Gallus gallus MOB3A – Uncharacterized protein

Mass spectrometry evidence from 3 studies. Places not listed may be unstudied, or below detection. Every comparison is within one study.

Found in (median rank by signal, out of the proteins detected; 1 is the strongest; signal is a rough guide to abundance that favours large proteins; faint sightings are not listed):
* DT40 cells — rank 1100 of 4100 (1 study)
* midbrain — rank 2400 of 5800 (1 study)
* chondrogenic micromass culture — rank 3600 of 5900 (1 study)